== Ccdc9b (Coiled-coil domain-containing protein 9B), Mus musculus ==

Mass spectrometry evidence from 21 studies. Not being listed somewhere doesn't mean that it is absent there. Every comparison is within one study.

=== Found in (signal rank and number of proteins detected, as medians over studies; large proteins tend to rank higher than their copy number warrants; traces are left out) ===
- muscle-tendon junction  rank 2000 of 3400 (1 study)
- skeletal muscle  rank 2000 of 3200 (1 study)
- podocytes  rank 3300 of 7400 (1 study)
- epididymal white adipose tissue  rank 3200 of 4800 (1 study)
- lung  rank 4800 of 9700 (1 study)
- heart  rank 3800 of 5900 (3 studies, 3100 to 3900)
- visceral adipose tissue  rank 4700 of 8700 (1 study)
- hepatoma cells  rank 5000 of 8600 (1 study)
- glomeruli  rank 5300 of 9700 (1 study)
- embryonic fibroblasts  rank 4800 of 7700 (2 studies, 3700 to 6000)
- thoracic aorta  rank 5000 of 7900 (1 study)
- subcutaneous adipose tissue  rank 5300 of 8700 (1 study)
- brain  rank 6800 of 9900 (1 study)

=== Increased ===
- mouse EPP2 pancreatic cancer cells with doxycycline-induced Cas9; 50 nM rapamycin (40 h) vs DMSO in control cells: 3.1-fold (n=5)
- mouse EPP2 pancreatic cancer cells with doxycycline-induced Cas9; Ctu1 knockout vs control, both with 50 nM rapamycin: 1.6-fold (n=5)
- mouse EPP2 pancreatic cancer cells with doxycycline-induced Cas9; 50 nM rapamycin (40 h) vs DMSO in Ctu1 knockout cells: 2.7-fold (n=5)
- mouse EPP2 pancreatic cancer cells with doxycycline-induced Cas9; 50 nM rapamycin (40 h) vs DMSO in Elp3 knockout cells: 2.5-fold (n=5)
- sciatic nerve of 4-week-old male mice; spared nerve injury vs sham surgery, 14 days after: 1.7-fold (n=6)

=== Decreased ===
- quiescent primary lung fibroblasts from mice, grown to confluence in culture; 32 °C vs 37 °C, both in 350 mOsm/l medium: 1.3-fold (n=2)
- right ventricle of mice; Pkp2 conditional knockout vs control: 1.3-fold (n=5)

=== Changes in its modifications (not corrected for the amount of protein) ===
- S138 phosphorylation (A3KGF9): 3T3-L1 adipocytes differentiated in culture from fibroblasts; BCNU and auranofin (2 h) vs untreated, both stimulated with insulin: 1.6-fold higher (n=4)
- S138 phosphorylation (A3KGF9): mouse 3T3-L1 adipocytes differentiated in culture; insulin (100 nM, 10 min) vs no insulin, in control cells: 8.8-fold higher (n=6)
- S138 phosphorylation (A3KGF9): mouse 3T3-L1 adipocytes differentiated in culture; chronic insulin vs untreated, both insulin-stimulated: 3.7-fold lower (n=4)
- S138 phosphorylation (A3KGF9): mouse 3T3-L1 adipocytes differentiated in culture; antimycin A vs untreated, both insulin-stimulated: 2.1-fold lower (n=4)
- S399 phosphorylation (A3KGF9): ULK1/ULK2 double knockout mouse embryonic fibroblasts; HBSS starvation (1 h) vs fed DMEM, in ULK1-re-expressing cells: 1.5-fold higher (n=5)
- S404 phosphorylation (A3KGF9): ULK1/ULK2 double knockout mouse embryonic fibroblasts; HBSS starvation (1 h) vs fed DMEM, in ULK1-re-expressing cells: 1.6-fold higher (n=5)
- T144 phosphorylation (A3KGF9): mouse 3T3-L1 adipocytes differentiated in culture; chronic insulin vs untreated, both insulin-stimulated: 1.8-fold higher (n=4)
- T146 phosphorylation (A3KGF9): ULK1/ULK2 double knockout mouse embryonic fibroblasts; HBSS starvation (1 h) vs fed DMEM, in ULK1-re-expressing cells: 1.6-fold higher (n=5)
- T146 phosphorylation (A3KGF9): mouse NIH3T3 cell clones stably expressing human Erk1; day 3 vs day 1 after plating, Erk1 R84H: 2.9-fold higher (n=3)
- T496 phosphorylation (A3KGF9): mouse 3T3-L1 adipocytes differentiated in culture; chronic insulin vs untreated, both insulin-stimulated: 1.6-fold higher (n=4)
- T496 phosphorylation (A3KGF9): quiescent primary lung fibroblasts from mice, grown to confluence in culture; 450 mOsm/l medium vs 350 mOsm/l control, both at 37 °C: 1.4-fold lower (n=2)